# Mus musculus Stx17 Syntaxin-17

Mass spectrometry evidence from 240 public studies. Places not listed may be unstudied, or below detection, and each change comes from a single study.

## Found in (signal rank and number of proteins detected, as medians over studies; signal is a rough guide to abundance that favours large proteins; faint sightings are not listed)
late 2-cell embryo	no. 540 of 5200 (2 studies, 430 to 650)
late 1-cell embryo	no. 550 of 5200 (2 studies, 430 to 680)
MII oocytes	no. 630 of 5200 (3 studies, 430 to 1000)
4-cell embryo	no. 740 of 3600 (2 studies, 450 to 1000)
oocytes	no. 920 of 2800 (6 studies, 380 to 1200)
full-grown oocytes	no. 1000 of 3200 (2 studies, 900 to 1100)
intestinal crypts	no. 1100 of 3800 (2 studies, 340 to 1900)
Paneth cells (Mus musculus with Salmonella enterica)	no. 1300 of 4600 (1 study)
Paneth cells	no. 1300 of 4600 (1 study)
oocytes and preimplantation embryos	no. 1000 of 2600 (1 study)
mini-oocytes	no. 1700 of 6000 (1 study)
1-cell embryo	no. 960 of 2000 (2 studies, 850 to 1100)
2-cell embryo	no. 1000 of 2200 (1 study)
spermatocytes	no. 2000 of 7000 (1 study)
right ventricle	no. 1600 of 3600 (2 studies, 730 to 2400)
round spermatids	no. 2200 of 6100 (2 studies, 1600 to 2700)
MIN6 cells	no. 2600 of 8300 (1 study)
large intestine	no. 2600 of 7300 (1 study)
visceral adipose tissue	no. 2500 of 6300 (2 studies, 1700 to 3200)
intestinal epithelial cells	no. 2700 of 7300 (1 study)
gonadal white adipocytes	no. 2800 of 7600 (1 study)
tendon	no. 2000 of 3600 (1 study)
small intestine epithelium	no. 2300 of 4900 (1 study)
alveolar type 2 cells	no. 2000 of 3700 (1 study)
right atrium	no. 2400 of 5500 (1 study)
heart left ventricle	no. 2100 of 4200 (1 study)
C2C12 cells	no. 2600 of 6100 (2 studies, 2300 to 2800)
left atrium	no. 2400 of 5500 (1 study)
intestine	no. 2900 of 7600 (3 studies, 2400 to 3100)
spermatogonia	no. 2800 of 7300 (1 study)
colon	no. 2900 of 7500 (5 studies, 2300 to 4400)
primary neurons	no. 3200 of 9200 (1 study)
left ventricle	no. 2400 of 4900 (3 studies, 570 to 3400)
testis	no. 2800 of 6600 (6 studies, 1900 to 6200)
subcutaneous adipose tissue	no. 2700 of 6200 (2 studies, 2000 to 3400)
gonadal adipose tissue	no. 2800 of 6400 (1 study)
muscle-tendon junction	no. 2000 of 3400 (1 study)
quadriceps muscle	no. 2200 of 4000 (1 study)
adipose tissue	no. 2900 of 6500 (1 study)
epididymal white adipose tissue	no. 2700 of 5500 (4 studies, 2300 to 4400)
subcutaneous white adipose tissue	no. 2900 of 6100 (3 studies, 2100 to 4400)
macrophages	no. 2800 of 5500 (2 studies, 2000 to 3600)
paw skin	no. 3200 of 6900 (2 studies, 2900 to 3500)
bone marrow inflammatory monocytes	no. 3100 of 6700 (1 study)
hippocampal neurons	no. 3300 of 7300 (2 studies, 2100 to 4500)
pancreas	no. 3400 of 7400 (2 studies, 2600 to 4200)
hippocampus	no. 3200 of 6300 (14 studies, middle half 2700 to 4100)
immortalized bone marrow-derived macrophages	no. 3000 of 5600 (2 studies, 2800 to 3200)
primary hepatocytes	no. 2800 of 4900 (2 studies, 2600 to 3000)
mIMCD3 cells	no. 3000 of 5400 (1 study)
skeletal muscle	no. 3400 of 6500 (3 studies, 1600 to 4100)
microglia	no. 3300 of 6300 (3 studies, 2800 to 4400)
proximal colon	no. 3200 of 5900 (1 study)
cultured microglia	no. 3500 of 7000 (1 study)
bone marrow neutrophils	no. 2800 of 4200 (1 study)
glomerulus	no. 3400 of 6300 (3 studies, 2400 to 3400)
RAW264.7 cells	no. 3400 of 6200 (1 study)
bEnd.3 cells	no. 3100 of 5300 (2 studies, 2900 to 3400)
colon epithelial cells	no. 3300 of 5800 (4 studies, 2500 to 3900)
retina	no. 3400 of 6100 (3 studies, 2400 to 3500)
BV-2 cells	no. 3700 of 7100 (2 studies, 3500 to 3900)
small intestine	no. 3100 of 5200 (1 study)
cardiac outflow tract	no. 3500 of 6200 (1 study)
spleen	no. 3900 of 7800 (6 studies, 2500 to 5900)
diaphragm	no. 3400 of 6100 (1 study)
blood progenitor cells	no. 4000 of 8300 (1 study)
MutuDC cells	no. 3500 of 6400 (1 study)
liver	no. 3400 of 5800 (37 studies, middle half 2900 to 3900)
J774A.1 cells	no. 3400 of 5900 (1 study)
bone marrow	no. 3900 of 7600 (2 studies, 3800 to 3900)
heart	no. 3200 of 4900 (11 studies, middle half 2600 to 3400)
brown adipose tissue	no. 3500 of 6100 (3 studies, 2300 to 3500)
Ba/F3 cells	no. 3400 of 5700 (1 study)
cortex	no. 3700 of 6700 (1 study)
pancreatic islets	no. 4200 of 8500 (2 studies, 4000 to 4400)
dorsal root ganglion	no. 4300 of 8800 (2 studies, 3800 to 4900)
hematopoietic progenitor cells	no. 3700 of 6600 (1 study)
brain	no. 3700 of 6600 (19 studies, middle half 3300 to 4100)
primary myoblasts	no. 3600 of 6000 (1 study)
thalamus	no. 4400 of 8800 (1 study)
tenocytes	no. 3700 of 6200 (1 study)
astrocytes	no. 3700 of 6200 (1 study)
BMA3.1A7 cells	no. 3500 of 5500 (1 study)
colon epithelium (Mus musculus with Citrobacter rodentium)	no. 3800 of 6300 (1 study)
NIH-3T3 cells	no. 3900 of 6800 (2 studies, 3600 to 4300)
midbrain	no. 3400 of 5100 (1 study)
nucleus accumbens	no. 3500 of 5400 (1 study)
striatum	no. 4200 of 7800 (3 studies, 3200 to 5000)
kidney	no. 3900 of 6600 (4 studies, 2800 to 4400)
stomach	no. 4200 of 7700 (3 studies, 3300 to 4200)
embryonic fibroblasts	no. 4000 of 6900 (10 studies, middle half 3500 to 4800)
lung	no. 4200 of 7400 (8 studies, middle half 4100 to 4700)
liver sinusoidal endothelial cells	no. 3900 of 6500 (1 study)
prefrontal cortex	no. 3500 of 5100 (1 study)
IMG microglial cells	no. 4300 of 7700 (2 studies)
embryo head	no. 4200 of 7400 (1 study)
LM3 cells	no. 3700 of 5800 (1 study)
neuroblastoma tumor	no. 4500 of 8200 (2 studies, 4000 to 5000)
cerebellum	no. 3800 of 6000 (3 studies, 3200 to 4300)
sciatic nerve	no. 4100 of 6700 (4 studies, 2600 to 4700)
cortical neurons	no. 4200 of 7000 (2 studies, 2900 to 5500)
CD8+ T cells	no. 4400 of 7700 (5 studies, 2600 to 5400)
E0771 cells	no. 3900 of 6000 (1 study)
ovary	no. 4600 of 7900 (1 study)
bone marrow-derived macrophages	no. 4100 of 6400 (4 studies, 2500 to 4500)
hypothalamus	no. 4200 of 6600 (2 studies, 3800 to 4600)
cerebral cortex	no. 4300 of 6800 (5 studies, 3300 to 4600)
T cells	no. 4600 of 7400 (1 study)
hepatoma cells	no. 4900 of 8600 (1 study)
distal colon	no. 4100 of 6000 (1 study)
CD4+ T cells	no. 4700 of 7400 (3 studies, 4600 to 4900)
spinal cord macrophages	no. 5000 of 8400 (1 study)
muscle stem cells	no. 4600 of 6900 (1 study)
glomeruli	no. 5400 of 9700 (1 study)
B16-F10 cells	no. 4800 of 7400 (1 study)
kidney glomerulus	no. 5200 of 8800 (1 study)
cytotoxic T cells	no. 4500 of 6600 (1 study)
ML-1 cells	no. 4800 of 7100 (1 study)
Hepa 1-6 cells	no. 5100 of 7800 (1 study)
spinal cord stem cell cultures	no. 5200 of 7700 (1 study)
forebrain	no. 5200 of 7600 (1 study)
thoracic aorta	no. 5300 of 7900 (1 study)

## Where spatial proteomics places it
endoplasmic reticulum-golgi intermediate compartment and cis-golgi	cortical neurons

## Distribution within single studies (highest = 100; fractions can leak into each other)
late 2-cell embryo 100, MII oocytes 99, late 1-cell embryo 98, 4-cell embryo 94, down to blastocyst 18
BV-2 cells 100, cultured microglia 81, microglia 23
large intestine 100, gonadal adipose tissue 81, subcutaneous white adipose tissue 79, liver 74, down to lung 40
paw skin 100, sciatic nerve 50, dorsal root ganglion 46, dorsal spinal cord 43
fractions of neural stem cells: nucleus 100, whole 69, cytosol 36

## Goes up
primary B cells from mouse lymph nodes; activated vs naive: 1.9× (n=3)
EpCAM+ colonic epithelial cells sorted from distal colon of C57BL/6 mice; CRM12 C. rodentium-attached cells (6 dpi) vs uninfected: 1.3× (n=3)
ultrapure mitochondria isolated from hearts of 11-week-old mice; Ssbp1 knockout vs control: 2.1× (n=5)
ultrapure mitochondria isolated from hearts of 17-week-old mice; Ssbp1 knockout vs control: 1.5× (n=5)
intestinal epithelial cells isolated from the colon of mice; wild-type Citrobacter rodentium infection vs uninfected: 1.3× (n=2)
kidney of C57BL/6J mice; 4 weeks vs 1 week of age: 1.5× (n=10)
liver of adult male C57BL/6J mice; high-fat diet alternating with ketogenic diet vs high-fat diet alone: 2.2× (n=2)
subcutaneous white adipose tissue of male C57BL/6J mice; cold (5 °C) vs thermoneutral (30 °C), 3 weeks: 2.1× (n=5)

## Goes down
mouse oocytes and preimplantation embryos; 8-cell embryo vs 4-cell embryo: 2.1× (n=3)
blastocysts from C57BL/6J female x PWK/PhJ male mice, cultured in vitro from 8-cell embryos vs full-grown oocytes of C57BL/6J female mice; blastocyst vs full-grown oocyte: 9.7× (n=2)
brown adipose tissue of mice; Emc3 knockout vs floxed control: 2.2× (n=3)
mouse embryonic fibroblasts and early iPSC colonies during reprogramming with Yamanaka factors; day 3 vs day 0 of reprogramming, wild-type: 1.8× (n=3)
mouse embryonic fibroblasts and early iPSC colonies during reprogramming with Yamanaka factors; day 3 vs day 0 of reprogramming, CYLD-deficient: 2× (n=3)
immortalized mouse embryonic fibroblasts; Clpp knockout vs control, both with non-targeting siRNA: quantified only in control (n=3)
liver of mice; CDAHFD vs regular chow: 2.5× (n=6)
liver of mice; high-fat diet vs normal chow diet: 1.7× (n=8)
quiescent primary lung fibroblasts from mice, grown to confluence in culture; 450 mOsm/l medium vs 350 mOsm/l control, both at 37 °C: 1.5× (n=2)
oocyte-like cells (mini-oocytes) induced in culture from mouse embryonic stem cells vs fully grown oocytes collected from ovaries of mice; 4F mini-oocytes (day 21) vs in vivo fully grown oocytes: 1.8× (n=3)
oocyte-like cells (mini-oocytes) induced in culture from mouse embryonic stem cells vs fully grown oocytes collected from ovaries of mice; 8F mini-oocytes (day 21) vs in vivo fully grown oocytes: 2× (n=3)
MutuDC dendritic cell line from mouse; CpG vs mock: 2× (n=3)
phagosomes isolated from RAW264.7 mouse macrophages; IFN-γ activation vs resting: 2.3× (n=3)
spleen of C57BL/6J mice; 8 weeks vs 4 weeks of age: 1.5× (n=10)

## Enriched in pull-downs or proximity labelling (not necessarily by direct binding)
affinity pull-downs from cultured mouse cells; TUBA4A pull-down vs GFP alone: quantified only in TUBA4A bait (n=8)
anti-FLAG pull-downs from Atg7 knockout mouse embryonic fibroblasts; ATG7(2) pull-down vs empty vector pull-down: quantified only in ATG7(2) bait (n=3)
anti-HA lysosome immunoprecipitates from mouse Neuro-2a neuroblastoma cells; TMEM192-3xHA anti-HA LysoIP vs untagged background, cells expressing human APOE3: 31× (n=3)

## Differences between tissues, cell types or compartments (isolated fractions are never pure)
Mus musculus nuclear extract; kidney vs liver, ZT10: 1.7× lower (n=3)
mouse neural stem cells; nucleus vs cytosol: 2.5× higher (n=4)
Mus musculus; pDC vs cDC1: 1.6× lower (n=4)

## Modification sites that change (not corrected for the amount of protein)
S2 phosphorylation (Q9D0I4): mouse NIH3T3 cell clones stably expressing human Erk1; day 3 vs day 1 after plating, Erk1 R84H: 2.1× lower (n=3)
S288 phosphorylation (Q9D0I4): mouse Ba/F3 pro-B cells expressing JAK2; JAK2 V617F vs wild-type JAK2, both untreated: 1.8× higher (n=4)
S288 phosphorylation (Q9D0I4): mouse Ba/F3 pro-B cells expressing JAK2; ruxolitinib and EPO vs EPO alone, wild-type JAK2: 2.2× higher (n=4)
S288 phosphorylation (Q9D0I4): ULK1/ULK2 double knockout mouse embryonic fibroblasts; human ULK1 re-expression vs vector control, both starved in HBSS: 1.9× higher (n=5)